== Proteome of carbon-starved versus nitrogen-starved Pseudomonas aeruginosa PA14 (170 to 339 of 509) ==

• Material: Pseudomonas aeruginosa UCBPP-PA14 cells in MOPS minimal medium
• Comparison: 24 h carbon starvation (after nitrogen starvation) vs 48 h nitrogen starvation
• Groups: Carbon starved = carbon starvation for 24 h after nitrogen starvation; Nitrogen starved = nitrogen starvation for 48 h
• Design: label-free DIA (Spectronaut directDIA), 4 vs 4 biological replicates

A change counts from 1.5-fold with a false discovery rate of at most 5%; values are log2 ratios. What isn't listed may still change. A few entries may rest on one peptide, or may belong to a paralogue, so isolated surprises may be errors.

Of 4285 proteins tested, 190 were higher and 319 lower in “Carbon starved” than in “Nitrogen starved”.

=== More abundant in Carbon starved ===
• PA14_36110 – Putative hydrolase  +1.5
• PA14_68530 – Putative 3-hydroxyacyl-CoA dehydrogenase, NAD binding domain  +1.5
• PA14_44760 – Putative xanthine dehydrogenase accessory factor X  +1.4
• gapA – Glyceraldehyde-3-phosphate dehydrogenase  +1.4
• gntK – Gluconokinase  +1.4
• PA14_70290 – Putative transcriptional regulator  +1.4
• oadA – Putative transcarboxylase subunit  +1.4
• PA14_09610 – Lactamase_B domain-containing protein  +1.4
• gmd – GDP-mannose 4,6-dehydratase  +1.3
• PA14_45210 – Putative D-aminopeptidase  +1.3
• aph – Aminoglycoside 3'-phosphotransferase  +1.3
• bioC – Malonyl-[acyl-carrier protein] O-methyltransferase  +1.3
• thiG – Thiazole synthase  +1.3
• PA14_57640 – Tetratricopeptide repeat protein  +1.3
• PA14_03560 – Secreted protein  +1.3
• pqqB – Coenzyme PQQ synthesis protein B  +1.3
• mtlY – Xylulose kinase  +1.3
• PA14_46830 – YCII domain-containing protein  +1.3
• PA14_38140 – Putative glutamine synthetase  +1.3
• PA14_47340 – Putative Histidine triad (HIT) family protein  +1.3
• PA14_13090 – Probable 3-ketoacyl-CoA thiolase  +1.2
• PA14_16680 – Pilin assembly protein  +1.2
• PA14_40780 – DUF934 domain-containing protein  +1.2
• bioB – Biotin synthase  +1.2
• PA14_11920 – CidA/LrgA family protein  +1.2
• wzm – Transport permease protein  +1.2
• PA14_26620 – Translation initiation factor 2  +1.2
• PA14_22380 – Putative nuclease  +1.2
• PA14_16410 – Putative MFS transporter  +1.2
• PA14_05890 – Putative stomatin-like transmembrane protein  +1.2
• PA14_64240 – UPF0056 inner membrane protein  +1.1
• PA14_24330 – Putative export protein  +1.1
• gnuT – Gluconate permease  +1.1
• PA14_31500 – Putative acyl-coenzyme A synthetases/AMP-(Fatty) acid ligases  +1.1
• mtlD – Mannitol dehydrogenase  +1.1
• aphA – Acetylpolyamine aminohydrolase  +1.1
• PA14_42200 – RraB domain-containing protein  +1.1
• ccmC – Heme exporter protein C  +1.1
• cioB – CioB, cyanide insensitive terminal oxidase  +1.1
• kdpB – Potassium-transporting ATPase ATP-binding subunit  +1.0
• PA14_26770 – Putative protease  +1.0
• fdxA – Ferredoxin  +1.0
• PA14_41860 – Glutaredoxin  +1.0
• PA14_46780 – 3-dmu-9_3-mt domain-containing protein  +1.0
• PA14_53860 – VOC domain-containing protein  +1.0
• mtlE – Putative binding protein component of ABC maltose/mannitol transporter  +1.0
• PA14_36100 – Putative pyridoxal phosphate biosynthesis protein  +1.0
• PA14_72770 – DUF3301 domain-containing protein  +1.0
• PA14_27470 – Putative zinc carboxypeptidase  +1.0
• wbpW – Mannose-1-phosphate guanylyltransferase  +0.9
• PA14_27930 – PilZ domain-containing protein  +0.9
• psfA – Putative glutathione S-transferase  +0.9
• dmsR – Putative two-component response regulator  +0.9
• phaA – Probable NADH dehydrogenase  +0.9
• oruR – Transcriptional regulator OruR  +0.9
• hupA – Putative DNA-binding protein HU family  +0.9
• PA14_14290 – GST N-terminal domain-containing protein  +0.9
• PA14_06640 – Putative acyl-CoA dehydrogenase  +0.9
• attL – Putative alcohol dehydrogenase, iron-containing  +0.9
• PA14_24180 – Chromosome partitioning protein ParA  +0.9
• PA14_70580 – Putative signal transduction protein  +0.9
• ldh – Leucine dehydrogenase  +0.9
• bioF – 8-amino-7-oxononanoate synthase  +0.9
• PA14_45840 – YecA family protein  +0.9
• PA14_72110 – DUF4105 domain-containing protein  +0.9
• PA14_39270 – Transporter  +0.9
• czcD – Putative metal transporter  +0.9
• yccA – Putative 24K membrane protein  +0.8
• bioD – ATP-dependent dethiobiotin synthetase BioD  +0.8
• PA14_42830 – Transmembrane protein  +0.8
• cdsA – Phosphatidate cytidylyltransferase  +0.8
• marC – UPF0056 inner membrane protein  +0.8
• PA14_29820 – Putative exported protein  +0.8
• pelB – Uncharacterized protein  +0.8
• PA14_26650 – Putative short-chain dehydrogenase  +0.8
• PA14_52380 – Cytochrome b561  +0.8
• fklB – Peptidyl-prolyl cis-trans isomerase  +0.8
• pslL – Possible acetyltransferase  +0.8
• nqrD – Na(+)-translocating NADH-quinone reductase subunit D  +0.8
• PA14_14270 – Putative hydrolase, isochorismatase family  +0.7
• PA14_70590 – Helicase  +0.7
• PA14_68090 – Putative amino acid ABC transporter, permease protein  +0.7
• pdxY – Pyridoxal kinase PdxY  +0.7
• pdhB – Putative pyruvate dehydrogenase E1 component, beta subunit  +0.7
• algZ – DNA binding-protein  +0.7

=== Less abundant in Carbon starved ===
• acpD – FMN dependent NADH:quinone oxidoreductase  -2.1
• PA14_06280 – Uncharacterized protein  -2.1
• PA14_33290 – Bro-N domain-containing protein  -2.1
• PA14_34730 – Putative transcriptional regulator, XRE family  -2.1
• lldA – L-lactate dehydrogenase  -2.0
• PA14_12150 – Probable epoxide hydrolase  -2.0
• hemN – Coproporphyrinogen-III oxidase  -1.9
• PA14_55900 – Putative pilus assembly protein  -1.9
• cobI – Precorrin-2 C(20)-methyltransferase  -1.9
• PA14_01680 – Putative permease of ABC transporter  -1.9
• PA14_56930 – Methyltransf_25 domain-containing protein  -1.9
• PA14_28820 – Tellurite resistance protein TerB  -1.9
• PA14_35800 – Three-Cys-motif partner protein TcmP  -1.9
• PA14_15290 – Putative regulatory protein  -1.9
• flaG – Uncharacterized protein  -1.8
• orfM – Putative NAD dependent epimerase/dehydratase  -1.8
• rhs – DUF6531 domain-containing protein  -1.8
• mltA – Membrane-bound lytic murein transglycosylase A  -1.8
• PA14_56280 – GGDEF domain-containing protein  -1.8
• oprL – Peptidoglycan-associated protein  -1.8
• PA14_16830 – DUF4197 domain-containing protein  -1.8
• lasR – Transcriptional regulator LasR  -1.8
• PA14_44170 – Multifunctional fatty acid oxidation complex subunit alpha  -1.8
• PA14_10070 – Putative zinc-dependent oxidoreductase  -1.8
• PA14_30440 – Putative enzyme  -1.8
• PA14_28895 – Protein kinase domain-containing protein  -1.8
• PA14_36820 – Stress-induced protein  -1.7
• PA14_49740 – Uncharacterized protein  -1.7
• PA14_42010 – Putative glutamine amidotransferase  -1.7
• PA14_54810 – YkuD domain-containing protein  -1.7
• PA14_42140 – Putative transglutaminase-like domain protein  -1.7
• PA14_16630 – Putative outer membrane protein, OmpA  -1.7
• fliS – Flagellar secretion chaperone FliS  -1.6
• prmC – Release factor glutamine methyltransferase  -1.6
• fliC – Flagellin  -1.6
• PA14_52130 – Chain-length determining protein  -1.6
• pqsA – Probable coenzyme A ligase  -1.6
• PA14_59190 – Uncharacterized protein  -1.6
• flgL – Flagellar hook-associated protein type 3 FlgL  -1.6
• PA14_50860 – Collagen-like protein  -1.5
• PA14_33570 – Periplasmic protein  -1.5
• PA14_07430 – Peptidase M60 domain-containing protein  -1.5
• PA14_40560 – DUF3509 domain-containing protein  -1.5
• oprF – Major porin and structural outer membrane porin OprF  -1.5
• gpo – Glutathione peroxidase  -1.5
• PA14_11370 – Putative lipoprotein  -1.5
• PA14_11280 – Putative lipoprotein  -1.5
• PA14_04050 – Putative proline hydroxylase  -1.5
• PA14_28070 – GAF domain-containing protein  -1.5
• PA14_40800 – DUF4442 domain-containing protein  -1.5
• PA14_43230 – DUF5086 domain-containing protein  -1.5
• PA14_34840 – Putative non-ribosomal peptide synthetase  -1.5
• slt – Putative soluble lytic transglycosylase  -1.4
• PA14_02650 – Putative malonate utilization transcriptional regulator  -1.4
• PA14_32340 – Putative deaminase  -1.4
• PA14_37510 – Methyltransf_25 domain-containing protein  -1.4
• PA14_22500 – Possible protein-disulfide isomerase  -1.4
• flgD – Basal-body rod modification protein FlgD  -1.4
• apbE – FAD:protein FMN transferase  -1.4
• PA14_68940 – Uncharacterized protein  -1.4
• merP – Periplasmic mercury ion-binding protein  -1.4
• PA14_06010 – DUF2780 domain-containing protein  -1.4
• lasA – Protease LasA  -1.4
• lasB – Elastase  -1.4
• ureE – Urease accessory protein UreE  -1.4
• PA14_02730 – Putative dihydrodipicolinate synthetase  -1.4
• PA14_33150 – DUF4946 domain-containing protein  -1.4
• pvdL – PvdL  -1.3
• PA14_05480 – Putative monoamine oxidase  -1.3
• tatB – Sec-independent protein translocase protein TatB  -1.3
• PA14_55080 – Exonuc_VII_L domain-containing protein  -1.3
• PA14_72760 – Putative beta-lactamase  -1.3
• PA14_59150 – Single-stranded DNA-binding protein  -1.3
• PA14_00820 – Gly-zipper_Omp domain-containing protein  -1.3
• fdhA – Glutathione-independent formaldehyde dehydrogenase  -1.3
• hscB – Co-chaperone protein HscB homolog  -1.3
• PA14_36870 – Putative short-chain dehydrogenase  -1.3
• phaI – Putative poly(Hydroxyalcanoate) granule associated protein  -1.3
• tis1 – Immune protein Tis1  -1.3
• PA14_29660 – Putative membraine protein  -1.3
• mexH – RND efflux membrane fusion protein  -1.3
• amaB – N-carbamoyl-beta-alanine amidohydrolase  -1.2
• PA14_73150 – Putative phosphatase  -1.2
• PA14_25410 – Phosphodiesterase  -1.2
• PA14_67860 – Putative ABC-type amino acid transporter  -1.2